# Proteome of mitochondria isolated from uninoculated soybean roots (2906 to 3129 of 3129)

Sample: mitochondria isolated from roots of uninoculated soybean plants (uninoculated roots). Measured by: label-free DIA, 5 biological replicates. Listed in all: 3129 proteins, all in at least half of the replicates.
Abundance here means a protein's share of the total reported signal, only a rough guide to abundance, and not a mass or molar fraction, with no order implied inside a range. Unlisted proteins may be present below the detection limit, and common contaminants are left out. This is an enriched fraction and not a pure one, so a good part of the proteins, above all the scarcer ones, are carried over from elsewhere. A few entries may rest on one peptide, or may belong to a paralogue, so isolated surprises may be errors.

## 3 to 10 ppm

| gene | accession | name | matched species | usual location |
| --- | --- | --- | --- | --- |
| ABCB19 | Q9LJX0 | ABC transporter B family member 19 | Arabidopsis thaliana | cell membrane |
| ACA2 | O81108 | Calcium-transporting ATPase 2, plasma membrane-type | Arabidopsis thaliana | endoplasmic reticulum |
| ACBP1 | Q9SM23 | Acyl-CoA-binding domain-containing protein 1 | Arabidopsis thaliana | cell membrane and secreted |
| ACLA-1 | Q9SGY2 | ATP-citrate synthase alpha chain protein 1 | Arabidopsis thaliana | cytoplasm and cytosol |
| AHK3 | Q9C5U1 | Histidine kinase 3 | Arabidopsis thaliana | cell membrane and endoplasmic reticulum |
| AMC1 | Q7XJE6 | Metacaspase-1 | Arabidopsis thaliana |  |
| AMC3 | Q9FMG1 | Metacaspase-3 | Arabidopsis thaliana |  |
| ARF2-B | P0DH91 | ADP-ribosylation factor 2-B | Arabidopsis thaliana | Golgi |
| ARF7 | P93022 | Auxin response factor 7 | Arabidopsis thaliana | nucleus |
| ARP4 | Q84M92 | Actin-related protein 4 | Arabidopsis thaliana | nucleus and cytoplasm |
| At1g03370 | Q9ZVT9 | C2 and GRAM domain-containing protein At1g03370 | Arabidopsis thaliana | membrane |
| At1g06710 | Q9M9X9 | Pentatricopeptide repeat-containing protein At1g06710, mitochondrial | Arabidopsis thaliana | mitochondrion |
| At1g64065 | Q6DST1 | Late embryogenesis abundant protein At1g64065 | Arabidopsis thaliana | membrane |
| At1g67690 | F4HTQ1 | Probable thimet oligopeptidase | Arabidopsis thaliana | cytoplasm |
| At1g79260 | O64527 | Peroxynitrite isomerase Rv2717c | Arabidopsis thaliana | cytoplasm |
| At2g28450 | Q8L7S3 | Zinc finger CCCH domain-containing protein 24 | Arabidopsis thaliana |  |
| At2g47060 | O80719 | Probable receptor-like protein kinase At2g47060 | Arabidopsis thaliana |  |
| At3g09060 | Q9SS81 | Pentatricopeptide repeat-containing protein At3g09060 | Arabidopsis thaliana |  |
| At3g19440 | Q9LT72 | RNA pseudouridine synthase 4, mitochondrial | Arabidopsis thaliana | mitochondrion |
| At3g21340 | Q9LIG2 | Receptor-like protein kinase At3g21340 | Arabidopsis thaliana | cell membrane |
| At3g26720 | P94078 | Alpha-mannosidase At3g26720 | Arabidopsis thaliana |  |
| At3g57160 | Q8LCL8 | Cysteine-rich and transmembrane domain-containing protein B | Arabidopsis thaliana | membrane |
| At4g09670 | Q9SZ83 | Uncharacterized oxidoreductase At4g09670 | Arabidopsis thaliana |  |
| At4g14342 | P58728 | Uncharacterized protein At4g14342 | Arabidopsis thaliana |  |
| At4g23740 | Q9SUQ3 | Probable inactive receptor kinase At4g23740 | Arabidopsis thaliana | membrane |
| At5g10020 | Q0WR59 | Probable inactive receptor kinase At5g10020 | Arabidopsis thaliana | membrane |
| At5g18390 | Q94JX6 | Pentatricopeptide repeat-containing protein At5g18390, mitochondrial | Arabidopsis thaliana | mitochondrion |
| At5g36290 | Q93Y38 | GDT1-like protein 3 | Arabidopsis thaliana | membrane |
| At5g46100 | Q9FNL2 | Pentatricopeptide repeat-containing protein At5g46100 | Arabidopsis thaliana |  |
| At5g47360 | Q9LVS3 | Pentatricopeptide repeat-containing protein At5g47360 | Arabidopsis thaliana |  |
| At5g47840 | Q9FIJ7 | Adenylate kinase 2, chloroplastic | Arabidopsis thaliana | plastid and chloroplast |
| ATM | Q9M3G7 | Serine/threonine-protein kinase ATM | Arabidopsis thaliana | nucleus |
| AVT6C | Q9LYM2 | Amino acid transporter AVT6C | Arabidopsis thaliana | membrane |
| BAK1 | Q94F62 | BRASSINOSTEROID INSENSITIVE 1-associated receptor kinase 1 | Arabidopsis thaliana | cell membrane and endosome membrane |
| BCCP1 | Q42533 | Biotin carboxyl carrier protein of acetyl-CoA carboxylase 1, chloroplastic | Arabidopsis thaliana | plastid and chloroplast |
| CAD2 | P31656 | Probable cinnamyl alcohol dehydrogenase | Medicago sativa |  |
| CERK1 | A0A0P0XII1 | Chitin elicitor receptor kinase 1 | Oryza sativa | cell membrane |
| CPSF100 | Q9LKF9 | Cleavage and polyadenylation specificity factor subunit 2 | Arabidopsis thaliana | nucleus and cytoplasm |
| CUL3A | Q9ZVH4 | Cullin-3A | Arabidopsis thaliana |  |
| CYP18-1 | Q9LPC7 | Peptidyl-prolyl cis-trans isomerase CYP18-1 | Arabidopsis thaliana | cytoplasm |
| DIR18 | Q9T0H8 | Dirigent protein 18 | Arabidopsis thaliana | secreted and extracellular space |
| DOT2 | Q9LFE0 | SART-1 family protein DOT2 | Arabidopsis thaliana | nucleus |
| EDR1 | Q9FPR3 | Serine/threonine-protein kinase EDR1 | Arabidopsis thaliana | cell membrane and endosome |
| EGY2 | B8AD72 | Probable zinc metalloprotease EGY2, chloroplastic | Oryza sativa | plastid and chloroplast |
| EXL2 | Q9FE06 | Protein EXORDIUM-like 2 | Arabidopsis thaliana | secreted and extracellular space |
| EXL3 | Q9FHM9 | Protein EXORDIUM-like 3 | Arabidopsis thaliana | secreted and extracellular space |
| FAD2-2 | P48631 | Omega-6 fatty acid desaturase, endoplasmic reticulum isozyme 2 | Glycine max | endoplasmic reticulum |
| FAD7 | P48621 | Omega-3 fatty acid desaturase, chloroplastic | Glycine max | plastid and chloroplast |
| FKBP53 | Q93ZG9 | Peptidyl-prolyl cis-trans isomerase FKBP53 | Arabidopsis thaliana | nucleus |
| FOLD2 | Q9LHH7 | Bifunctional protein FolD 2 | Arabidopsis thaliana |  |
| GAE1 | Q9M0B6 | UDP-glucuronate 4-epimerase 1 | Arabidopsis thaliana | Golgi |
| GAL1 | Q9SEE5 | Galactokinase | Arabidopsis thaliana |  |
| GC6 | B0F9L4 | Golgin candidate 6 | Arabidopsis thaliana | Golgi |
| GLTP1 | O22797 | Glycolipid transfer protein 1 | Arabidopsis thaliana |  |
| GOS12 | O22151 | Golgi SNAP receptor complex member 1-2 | Arabidopsis thaliana | Golgi and endoplasmic reticulum |
| GSO1 | C0LGQ5 | LRR receptor-like serine/threonine-protein kinase GSO1 | Arabidopsis thaliana | cell membrane |
| GTE2 | Q9LXA7 | Transcription factor GTE2 | Arabidopsis thaliana | nucleus |
| HCF164 | O23166 | Thioredoxin-like protein HCF164, chloroplastic | Arabidopsis thaliana | plastid and chloroplast |
| HIDM | Q5NUF4 | 2-hydroxyisoflavanone dehydratase | Glycyrrhiza echinata |  |
| HISN3 | O82782 | 1-(5-phosphoribosyl)-5-[(5-phosphoribosylamino)methylideneamino] imidazole-4-carboxamide isomerase HISN3, chloroplastic | Arabidopsis thaliana | plastid and chloroplast |
| HISN7 | Q6NPM8 | Bifunctional phosphatase IMPL2, chloroplastic | Arabidopsis thaliana | plastid and chloroplast |
| HPA | O82030 | Histidinol-phosphate aminotransferase, chloroplastic | Nicotiana tabacum | plastid and chloroplast |
| HRD3A | Q9LM25 | ERAD-associated E3 ubiquitin-protein ligase component HRD3A | Arabidopsis thaliana | endoplasmic reticulum |
| IKU2 | Q9LJM4 | Receptor-like protein kinase HAIKU2 | Arabidopsis thaliana | membrane |
| IMPA9 | F4KF65 | Importin subunit alpha-9 | Arabidopsis thaliana | nucleus |
| KEU | Q9C5X3 | SNARE-interacting protein KEULE | Arabidopsis thaliana | cytoplasm and membrane |
| LARP6A | Q94A38 | La-related protein 6A | Arabidopsis thaliana | nucleus |
| LIS | Q96376 | S-linalool synthase | Clarkia breweri |  |
| LOG2 | Q9S752 | Probable E3 ubiquitin-protein ligase LOG2 | Arabidopsis thaliana | cell membrane |
| MED26C | F4KFC7 | Probable mediator of RNA polymerase II transcription subunit 26c | Arabidopsis thaliana | nucleus |
| MLO1 | O49621 | MLO-like protein 1 | Arabidopsis thaliana | cell membrane |
| MSRA5 | Q9SL43 | Peptide methionine sulfoxide reductase A5 | Arabidopsis thaliana |  |
| MSRB5 | Q10L32 | Peptide methionine sulfoxide reductase B5 | Oryza sativa | cytoplasm and cytosol |
| MTA | P20830 | Metallothionein-like protein 1 | Pisum sativum |  |
| NADK1 | Q56YN3 | NAD(H) kinase 1 | Arabidopsis thaliana |  |
| NADK3 | Q500Y9 | NADH kinase | Arabidopsis thaliana | cytoplasm |
| NIN3 | Q6H6N5 | Neutral/alkaline invertase 3, chloroplastic | Oryza sativa | plastid and chloroplast |
| NTL9 | F4JN35 | Protein NTM1-like 9 | Arabidopsis thaliana | cell membrane and endoplasmic reticulum |
| Os05g0446300 | Q65WT0 | Protein BUD31 homolog 2 | Oryza sativa | nucleus |
| Os11g0592800 | Q2R1U4 | CDK5RAP1-like protein | Oryza sativa |  |
| Os11g0599500 | Q2R1M8 | DEAD-box ATP-dependent RNA helicase 52C | Oryza sativa |  |
| P17817 | P17817 | Pyrroline-5-carboxylate reductase | Glycine max | cytoplasm |
| P27141 | P27141 | Carbonic anhydrase, chloroplastic | Nicotiana tabacum | plastid and chloroplast |
| P27818 | P27818 | Acetolactate synthase 1, chloroplastic | Brassica napus | plastid and chloroplast |
| P27819 | P27819 | Acetolactate synthase 3, chloroplastic | Brassica napus | plastid and chloroplast |
| P32289 | P32289 | Glutamine synthetase nodule isozyme | Vigna aconitifolia | cytoplasm |
| P32811 | P32811 | Alpha-glucan phosphorylase, H isozyme | Solanum tuberosum | cytoplasm |
| P49099 | P49099 | Cytochrome b5, seed isoform | Nicotiana tabacum | endoplasmic reticulum and microsome membrane |
| P53537 | P53537 | Alpha-glucan phosphorylase, H isozyme | Vicia faba | cytoplasm |
| PAP27 | Q5MAU8 | Probable inactive purple acid phosphatase 27 | Arabidopsis thaliana | secreted |
| PCFS4 | Q0WPF2 | Polyadenylation and cleavage factor homolog 4 | Arabidopsis thaliana | nucleus and cytoplasm |
| PCMP-H74 | Q9FRI5 | Pentatricopeptide repeat-containing protein At1g25360 | Arabidopsis thaliana |  |
| PCMP-H92 | Q9LFL5 | Pentatricopeptide repeat-containing protein At5g16860 | Arabidopsis thaliana |  |
| PES | Q851S7 | Pescadillo homolog | Oryza sativa | nucleus and nucleolus |
| PGIP | Q05091 | Polygalacturonase inhibitor | Pyrus communis | secreted and extracellular space |
| PHT1-9 | Q9S735 | Probable inorganic phosphate transporter 1-9 | Arabidopsis thaliana | membrane |
| PIX13 | Q9SII6 | Probable serine/threonine-protein kinase PIX13 | Arabidopsis thaliana | cell membrane and nucleus |
| PP2A9 | Q9SA16 | Protein PHLOEM PROTEIN 2-LIKE A9 | Arabidopsis thaliana |  |
| PSAG | Q9S7N7 | Photosystem I reaction center subunit V, chloroplastic | Arabidopsis thaliana | plastid and chloroplast |
| PUB43 | Q9SFX2 | U-box domain-containing protein 43 | Arabidopsis thaliana |  |
| PYL4 | O80920 | Abscisic acid receptor PYL4 | Arabidopsis thaliana | cytoplasm and nucleus |
| Q08935 | Q08935 | 29 kDa ribonucleoprotein A, chloroplastic | Nicotiana sylvestris | plastid and chloroplast |
| Q9LW96 | Q9LW96 | Inositol-3-phosphate synthase | Nicotiana tabacum | cytoplasm and cytosol |
| RIBF2 | Q8VZR0 | FAD synthetase 2, chloroplastic | Arabidopsis thaliana | plastid and chloroplast |
| RIE1 | Q8GUU2 | E3 ubiquitin protein ligase RIE1 | Arabidopsis thaliana | membrane |
| RPL10 | O80362 | Large ribosomal subunit protein uL10c | Nicotiana tabacum | plastid and chloroplast |
| SBT1.3 | Q9FLI4 | Subtilisin-like protease SBT1.3 | Arabidopsis thaliana | secreted |
| SBT1.8 | Q9ZUF6 | Subtilisin-like protease SBT1.8 | Arabidopsis thaliana | secreted |
| SD25 | Q8RWZ5 | G-type lectin S-receptor-like serine/threonine-protein kinase SD2-5 | Arabidopsis thaliana | membrane |
| SEC16B | Q9FGK8 | Protein transport protein SEC16B homolog | Arabidopsis thaliana | Golgi and endoplasmic reticulum |
| SEN1 | Q9M1E8 | tRNA-splicing endonuclease subunit Sen2-1 | Arabidopsis thaliana | nucleus |
| SF1 | Q9LU44 | Splicing factor-like protein 1 | Arabidopsis thaliana | nucleus |
| SHM7 | Q84WV0 | Serine hydroxymethyltransferase 7 | Arabidopsis thaliana | cytoplasm |
| SNL2 | Q9LFQ3 | Paired amphipathic helix protein Sin3-like 2 | Arabidopsis thaliana | nucleus |
| SNX2B | B9DFS6 | Sorting nexin 2B | Arabidopsis thaliana | cytoplasm and endosome membrane |
| SPP | Q40983 | Stromal processing peptidase, chloroplastic | Pisum sativum | plastid and chloroplast |
| STC | Q41144 | Sugar carrier protein C | Ricinus communis | membrane |
| SYP43 | Q9SUJ1 | Syntaxin-43 | Arabidopsis thaliana | Golgi |
| TBL36 | Q940H3 | Protein trichome birefringence-like 36 | Arabidopsis thaliana | membrane |
| TGAL1 | Q6IVC2 | Transcription factor TGAL1 | Oryza sativa | nucleus |
| TMK4 | Q9LK43 | Receptor-like kinase TMK4 | Arabidopsis thaliana | membrane |
| U2AF65A | Q2QKB3 | Splicing factor U2af large subunit A | Triticum aestivum | nucleus |
| UPF3 | Q9FVW4 | Regulator of nonsense transcripts UPF3 | Arabidopsis thaliana | nucleus and nucleolus |
| VIP5 | Q9C950 | Protein RTF1 homolog | Arabidopsis thaliana | nucleus |
| VIPP1 | O80796 | Membrane-associated protein VIPP1, chloroplastic | Arabidopsis thaliana | plastid and chloroplast |

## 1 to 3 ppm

| gene | protein id | name | organism | usual location |
| --- | --- | --- | --- | --- |
| ABCG5 | Q9SIT6 | ABC transporter G family member 5 | Arabidopsis thaliana | membrane |
| ABCI11 | Q8LEF6 | ABC transporter I family member 11, chloroplastic | Arabidopsis thaliana | plastid and chloroplast |
| ABCI6 | Q9CAF5 | ABC transporter I family member 6, chloroplastic | Arabidopsis thaliana | plastid and chloroplast |
| ACCT2 | Q8S4Y1 | Acetyl-CoA acetyltransferase 2 | Arabidopsis thaliana | cytoplasm and peroxisome |
| ACD6 | Q8LPS2 | Protein ACCELERATED CELL DEATH 6 | Arabidopsis thaliana | cell membrane and endoplasmic reticulum |
| ADT2 | Q9SSE7 | Arogenate dehydratase/prephenate dehydratase 2, chloroplastic | Arabidopsis thaliana | plastid and chloroplast |
| AGP9 | Q9C5S0 | Classical arabinogalactan protein 9 | Arabidopsis thaliana | cell membrane |
| AMY3 | Q94A41 | Alpha-amylase 3, chloroplastic | Arabidopsis thaliana | plastid and chloroplast |
| AOX1 | Q07185 | Ubiquinol oxidase 1, mitochondrial | Glycine max | mitochondrion |
| ARPC2A | Q8LGI3 | Actin-related protein 2/3 complex subunit 2A | Arabidopsis thaliana | cytoplasm and cytoskeleton |
| AS2 | P19252 | Asparagine synthetase, root [glutamine-hydrolyzing] | Pisum sativum |  |
| At2g17140 | Q0WPZ6 | Pentatricopeptide repeat-containing protein At2g17140 | Arabidopsis thaliana |  |
| At2g18193 | Q8GW96 | AAA-ATPase At2g18193 | Arabidopsis thaliana | membrane |
| At2g33840 | Q8S9J2 | Tyrosine--tRNA ligase 1, cytoplasmic | Arabidopsis thaliana | cytoplasm and cytosol |
| At3g15140 | Q8W566 | Uncharacterized exonuclease domain-containing protein At3g15140 | Arabidopsis thaliana |  |
| At3g16010 | Q9LW84 | Pentatricopeptide repeat-containing protein At3g16010 | Arabidopsis thaliana |  |
| At4g38890 | Q9T0J6 | tRNA-dihydrouridine(47) synthase [NAD(P)(+)]-like | Arabidopsis thaliana |  |
| At5g14770 | Q9LER0 | Pentatricopeptide repeat-containing protein At5g14770, mitochondrial | Arabidopsis thaliana | mitochondrion |
| At5g14820 | Q9LEQ7 | Pentatricopeptide repeat-containing protein At5g14820, mitochondrial | Arabidopsis thaliana | mitochondrion |
| B120 | O81906 | G-type lectin S-receptor-like serine/threonine-protein kinase B120 | Arabidopsis thaliana | cell membrane |
| CAMTA4 | Q9FYG2 | Calmodulin-binding transcription activator 4 | Arabidopsis thaliana | nucleus |
| CASTOR | Q5H8A6 | Ion channel CASTOR | Lotus japonicus | nucleus |
| CGS1 | P55217 | Cystathionine gamma-synthase 1, chloroplastic | Arabidopsis thaliana | plastid and chloroplast |
| CHLI | P93162 | Magnesium-chelatase subunit ChlI, chloroplastic | Glycine max | plastid and chloroplast |
| CNR2 | B6TYV8 | Cell number regulator 2 | Zea mays | membrane |
| CPFTSY | O80842 | Cell division protein FtsY homolog, chloroplastic | Arabidopsis thaliana | plastid and chloroplast |
| CRL | Q9FI46 | Chromophore lyase CRL, chloroplastic | Arabidopsis thaliana | plastid and chloroplast |
| CRTISO | Q9M9Y8 | Prolycopene isomerase, chloroplastic | Arabidopsis thaliana | plastid and chloroplast |
| CURT1C | Q9M812 | Protein CURVATURE THYLAKOID 1C, chloroplastic | Arabidopsis thaliana | plastid and chloroplast |
| CYN | C6SXE1 | Cyanate hydratase | Glycine max |  |
| CYP716B1 | Q50EK1 | Cytochrome P450 716B1 | Picea sitchensis | membrane |
| CYP71D8 | O81974 | Cytochrome P450 71D8 | Glycine max |  |
| CYP76AD1 | I3PFJ5 | Cytochrome P450 76AD1 | Beta vulgaris | membrane |
| DALL3 | Q3EBR6 | Phospholipase A1-Igamma2, chloroplastic | Arabidopsis thaliana | plastid and chloroplast |
| DGK1 | Q39017 | Diacylglycerol kinase 1 | Arabidopsis thaliana | membrane |
| EIF4A3A | Q5VNM3 | Eukaryotic initiation factor 4A-III homolog A | Oryza sativa | nucleus and cytoplasm |
| EML1 | Q9C7C4 | Protein EMSY-LIKE 1 | Arabidopsis thaliana | nucleus |
| FKBP20-2 | Q0WRJ7 | Peptidyl-prolyl cis-trans isomerase FKBP20-2, chloroplastic | Arabidopsis thaliana | plastid and chloroplast |
| FYPP | Q8LSN3 | Phytochrome-associated serine/threonine-protein phosphatase | Pisum sativum | cytoplasm |
| GATA24 | Q8GXL7 | GATA transcription factor 24 | Arabidopsis thaliana | nucleus |
| GLP7 | P92998 | Germin-like protein subfamily 1 member 1 | Arabidopsis thaliana | secreted and extracellular space |
| GPAT6 | O80437 | Glycerol-3-phosphate 2-O-acyltransferase 6 | Arabidopsis thaliana | membrane |
| GRP10 | Q05966 | Glycine-rich RNA-binding protein 10 | Brassica napus |  |
| GRV2 | F4IVL6 | DnaJ homolog subfamily C GRV2 | Arabidopsis thaliana | endosome membrane |
| HAL3A | Q9SWE5 | Phosphopantothenoylcysteine decarboxylase | Arabidopsis thaliana |  |
| HINT1 | Q8GUN2 | Adenylylsulfatase HINT1 | Arabidopsis thaliana | peroxisome and plastid |
| HSP15.7 | Q9FHQ3 | 15.7 kDa heat shock protein, peroxisomal | Arabidopsis thaliana | peroxisome |
| IWS1 | F4ICK8 | Protein IWS1 homolog 1 | Arabidopsis thaliana | nucleus |
| LNG2 | Q9S823 | Protein LONGIFOLIA 2 | Arabidopsis thaliana | cytoplasm and cytoskeleton |
| MAA3 | B6SFA4 | Probable helicase MAGATAMA 3 | Arabidopsis thaliana | nucleus |
| MAP1D | Q9FV50 | Methionine aminopeptidase 1D, chloroplastic/mitochondrial | Arabidopsis thaliana | plastid and chloroplast |
| MDAR4 | Q9LK94 | Monodehydroascorbate reductase 4, peroxisomal | Arabidopsis thaliana | peroxisome |
| MED19B | Q6NQD9 | Probable mediator of RNA polymerase II transcription subunit 19b | Arabidopsis thaliana | nucleus |
| MSI1 | O22466 | Histone-binding protein MSI1 | Solanum lycopersicum | nucleus |
| NTF3 | Q40517 | Mitogen-activated protein kinase homolog NTF3 | Nicotiana tabacum |  |
| NUP205 | F4KBW6 | Nuclear pore complex protein NUP205 | Arabidopsis thaliana | nucleus and nuclear pore complex |
| P5CS | O65361 | Delta-1-pyrroline-5-carboxylate synthase | Mesembryanthemum crystallinum |  |
| P93398 | P93398 | Guanine nucleotide-binding protein subunit beta-2 | Nicotiana tabacum |  |
| PAM71 | Q94AX5 | Protein PAM71, chloroplastic | Arabidopsis thaliana | plastid and chloroplast |
| PBL16 | Q9FM85 | Probable serine/threonine-protein kinase PBL16 | Arabidopsis thaliana | cell membrane |
| PCMP-E48 | Q9SKQ4 | Pentatricopeptide repeat-containing protein At2g21090 | Arabidopsis thaliana |  |
| PDR2 | Q2PCF1 | Pleiotropic drug resistance protein 2 | Nicotiana plumbaginifolia | membrane |
| POSF21 | Q04088 | Probable transcription factor PosF21 | Arabidopsis thaliana | nucleus |
| PP2C63 | O81760 | Probable protein phosphatase 2C 63 | Arabidopsis thaliana |  |
| PTAC12 | F4IHY7 | Protein PLASTID TRANSCRIPTIONALLY ACTIVE 12, chloroplastic | Arabidopsis thaliana | plastid and chloroplast |
| PYR1 | O49686 | Abscisic acid receptor PYR1 | Arabidopsis thaliana | cytoplasm and cytosol |
| QSOX2 | Q9ZU40 | Sulfhydryl oxidase 2 | Arabidopsis thaliana | secreted |
| RBL15 | Q8LB17 | Rhomboid-like protein 15 | Arabidopsis thaliana | membrane |
| RD22 | Q08298 | BURP domain protein RD22 | Arabidopsis thaliana |  |
| RGLG4 | Q9SAL0 | E3 ubiquitin-protein ligase RGLG4 | Arabidopsis thaliana | cytoplasm and nucleus |
| RH30 | Q8W4R3 | DEAD-box ATP-dependent RNA helicase 30 | Arabidopsis thaliana | nucleus |
| RPL1 | Q9LY66 | Large ribosomal subunit protein uL1c | Arabidopsis thaliana | plastid and chloroplast |
| RPN13 | O48726 | 26S proteasome regulatory subunit RPN13 | Arabidopsis thaliana | cytoplasm and nucleus |
| RPS4 | P46300 | Small ribosomal subunit protein eS4 | Solanum tuberosum | cytoplasm |
| RUS2 | Q9SJX7 | Protein root UVB sensitive 2, chloroplastic | Arabidopsis thaliana | plastid |
| RZF1 | Q94AK4 | E3 ubiquitin-protein ligase RZF1 | Arabidopsis thaliana |  |
| SCC3 | O82265 | Sister-chromatid cohesion protein 3 | Arabidopsis thaliana | nucleus and chromosome |
| SGR6 | F4IP13 | Protein SHOOT GRAVITROPISM 6 | Arabidopsis thaliana | vacuole |
| SMTA | P56707 | Selenocysteine methyltransferase | Astragalus bisulcatus |  |
| SPS | Q43876 | Probable sucrose-phosphate synthase | Vicia faba |  |
| SS4 | Q0WVX5 | Probable starch synthase 4, chloroplastic/amyloplastic | Arabidopsis thaliana | plastid and chloroplast |
| SSRP1 | O04235 | FACT complex subunit SSRP1 | Vicia faba | nucleus and chromosome |
| SYN4 | Q8W1Y0 | Sister chromatid cohesion 1 protein 4 | Arabidopsis thaliana | nucleus and chromosome |
| TATC | Q94G17 | Sec-independent protein translocase protein TATC, chloroplastic | Pisum sativum | plastid and chloroplast |
| THO5B | F4K4J0 | THO complex subunit 5B | Arabidopsis thaliana | nucleus |
| TPS11 | Q9ZV48 | Probable alpha,alpha-trehalose-phosphate synthase [UDP-forming] 11 | Arabidopsis thaliana |  |
| TYRAAT1 | Q944B6 | Arogenate dehydrogenase 1, chloroplastic | Arabidopsis thaliana | plastid and chloroplast |
| UKL4 | O65583 | Uridine kinase-like protein 4 | Arabidopsis thaliana |  |
| VIT_05s0051g00580 | F6HS55 | Inosine triphosphate pyrophosphatase | Vitis vinifera | cytoplasm |
| VPS33 | Q94KJ7 | Vacuolar protein-sorting-associated protein 33 homolog | Arabidopsis thaliana | vacuole and prevacuolar compartment membrane |
| VPS35A | Q7X659 | Vacuolar protein sorting-associated protein 35A | Arabidopsis thaliana | cytoplasm and endosome membrane |
| VPS37-1 | Q9SCP9 | Vacuolar protein-sorting-associated protein 37 homolog 1 | Arabidopsis thaliana | endosome |
| WEB1 | O48724 | Protein WEAK CHLOROPLAST MOVEMENT UNDER BLUE LIGHT 1 | Arabidopsis thaliana | cytoplasm |

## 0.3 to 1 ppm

| gene | protein id | protein | usual location |
| --- | --- | --- | --- |
| ALT3 | Q8W583 | Acyl-acyl carrier protein thioesterase ATL3, chloroplastic | plastid and chloroplast |
| At3g48810 | Q9M302 | Pentatricopeptide repeat-containing protein At3g48810 |  |
| EMB514 | Q8L557 | Protein EMBRYO DEFECTIVE 514 | nucleus |
| ENGASE1 | F4JZC2 | Cytosolic endo-beta-N-acetylglucosaminidase 1 | cytoplasm and cytosol |
| NPC1 | Q8L7Y9 | Non-specific phospholipase C1 | secreted |
| RAR1 | Q9SE33 | Cysteine and histidine-rich domain-containing protein RAR1 |  |